Effect of IFNγ priming on the proteome of human SNU-C5 colorectal cancer cells infected with enteropathogenic E. coli EPEC-1

SNU-C5, a human colorectal cancer cell line, served as a model intestinal epithelium. The cells were either primed with interferon gamma the day before infection or left unprimed, then infected for 2 h with EPEC-1, an engineered enteropathogenic Escherichia coli strain used to study how clustering of the injected effector Tir triggers caspase-4-dependent pyroptosis. IFNγ acts through JAK-STAT signalling and is known to raise the levels of inflammatory and cell-death proteins in epithelial cells. The extracts contain proteins from the attached bacteria as well as from the human cells.

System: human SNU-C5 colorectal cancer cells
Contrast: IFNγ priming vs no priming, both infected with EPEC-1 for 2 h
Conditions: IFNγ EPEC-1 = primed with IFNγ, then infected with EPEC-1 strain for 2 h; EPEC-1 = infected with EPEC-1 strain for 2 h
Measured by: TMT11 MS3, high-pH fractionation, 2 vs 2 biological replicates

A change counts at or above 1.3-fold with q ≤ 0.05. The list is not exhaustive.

Of 8211 proteins compared, 107 were higher and 3 lower in “IFNγ EPEC-1” than in “EPEC-1”.

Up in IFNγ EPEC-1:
gene	accession	fold change	replicates agreeing
GBP4	Q96PP9	32×	2/2
HLA-DRA	P01903	29×	2/2
HLA-DRB1	P01911	27×	2/2
CTSS	P25774	22×	2/2
CD74	P04233	10×	2/2
GBP1	P32455	9.7×	2/2
MX1	P20591	8.5×	2/2
IFIT3	O14879	8×	2/2
PSMB10	P40306	6.3×	2/2
UBE2L6	O14933	6×	2/2
C1R	P00736	6×	2/2
IL32	P24001	5.9×	2/2
NMI	Q13287	5.8×	2/2
WARS1	P23381	5.7×	2/2
CEACAM1	P13688	5.7×	2/2
TAP1	Q03518	5.5×	2/2
IFI35	P80217	5.4×	2/2
STAT1	P42224	5.1×	2/2
PARP9	Q8IXQ6	5×	2/2
TAP2	Q03519	4.3×	2/2
DTX3L	Q8TDB6	4.2×	2/2
PARP14	Q460N5	4.1×	2/2
HLA-E	P13747	4.1×	2/2
ICAM1	P05362	4×	2/2
HLA-F	P30511	3.6×	2/2
PSMB9	P28065	3.6×	2/2
APOL2	Q9BQE5	3.5×	2/2
HLA-C	P10321	3.4×	2/2
HLA-H	P01893	3.3×	2/2
UBA7	P41226	3.3×	2/2
IRF1	P10914	3.2×	2/2
ISG20	Q96AZ6	3.1×	2/2
TAPBP	O15533	3×	2/2
SP110	Q9HB58	2.8×	2/2
TRIM21	P19474	2.8×	2/2
CD274	Q9NZQ7	2.7×	2/2
TLR3	O15455	2.7×	2/2
HLA-A	P04439	2.7×	2/2
CMPK2	Q5EBM0	2.6×	2/2
IFIH1	Q9BYX4	2.6×	2/2
RIGI	O95786	2.5×	2/2
HPCAL4	Q9UM19	2.5×	2/2
HELZ2	Q9BYK8	2.4×	2/2
APOBEC3G	Q9HC16	2.3×	2/2
MUC1	P15941	2.3×	2/2
RNF213	Q63HN8	2.2×	2/2
VSNL1	P62760	2.2×	2/2
IFIT1	P09914	2.2×	2/2
PSMB8	P28062	2.2×	2/2
PSME2	Q9UL46	2.1×	2/2
DDX60L	Q5H9U9	2.1×	2/2
ACSL5	Q9ULC5	2×	2/2
PARP10	Q53GL7	2×	2/2
IFIT5	Q13325	2×	2/2
ISG15	P05161	2×	2/2
ERAP1	Q9NZ08	2×	2/2
SP140L	Q9H930	2×	2/2
TYMP	P19971	2×	2/2
CASP7	P55210	2×	2/2
STAT2	P52630	2×	2/2
CASP4	P49662	1.9×	2/2
IFI30	P13284	1.9×	2/2
STAT3	P40763	1.8×	2/2
RHOBTB3	O94955	1.8×	2/2
OAS3	Q9Y6K5	1.8×	2/2
PSME1	Q06323	1.8×	2/2
OGFR	Q9NZT2	1.7×	2/2
NUB1	Q9Y5A7	1.7×	2/2
CD40	P25942	1.7×	2/2
PARP12	Q9H0J9	1.7×	2/2
MVP	Q14764	1.7×	2/2
ZNFX1	Q9P2E3	1.7×	2/2
TRAFD1	O14545	1.6×	2/2
SAMHD1	Q9Y3Z3	1.6×	2/2
TRIM56	Q9BRZ2	1.6×	2/2
SP100	P23497	1.6×	2/2
OPTN	Q96CV9	1.6×	2/2
SAMD9	Q5K651	1.6×	2/2
CALCOCO2	Q13137	1.6×	2/2
GSDMD	P57764	1.5×	2/2
PLSCR1	O15162	1.5×	2/2
PANX1	Q96RD7	1.5×	2/2
BAK1	Q16611	1.5×	2/2
CADPS2	Q86UW7	1.5×	2/2
LAP3	P28838	1.5×	2/2
RAB19	A4D1S5	1.5×	2/2
CD47	Q08722	1.4×	2/2
RNF31	Q96EP0	1.4×	2/2
MYD88	Q99836	1.4×	2/2
NT5C3A	Q9H0P0	1.4×	2/2
RIPK2	O43353	1.4×	2/2
LYSMD2	Q8IV50	1.4×	2/2
ZC3HAV1	Q7Z2W4	1.4×	2/2
GALT	P07902	1.4×	2/2
TRIM26	Q12899	1.4×	2/2
ITPKC	Q96DU7	1.4×	2/2
SLC25A22	Q9H936	1.4×	2/2
TDRD7	Q8NHU6	1.4×	2/2
CASP8	Q14790	1.4×	2/2
TRIM5	Q9C035	1.3×	2/2
STAP2	Q9UGK3	1.3×	2/2
MOV10	Q9HCE1	1.3×	2/2
EIF2AK2	P19525	1.3×	2/2
PARP4	Q9UKK3	1.3×	2/2
MITD1	Q8WV92	1.3×	2/2
DNAJA1	P31689	1.3×	2/2
DNPEP	Q9ULA0	1.3×	2/2

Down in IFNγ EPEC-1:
symbol	accession	fold change	replicates agreeing
SDC1	P18827	1.8×	2/2
MGLL	Q99685	1.5×	2/2
POMP	Q9Y244	1.4×	2/2

The proteins raised by priming are a textbook interferon-gamma response. They include guanylate-binding proteins (GBP1, GBP4), the MHC class II machinery (HLA-DRA, HLA-DRB1, CD74, cathepsin S) and the immunoproteasome subunits PSMB9 and PSMB10. Peptide transporters TAP1 and TAP2, STAT1 and ISG15-pathway enzymes such as UBE2L6 and PARP9/DTX3L also rise.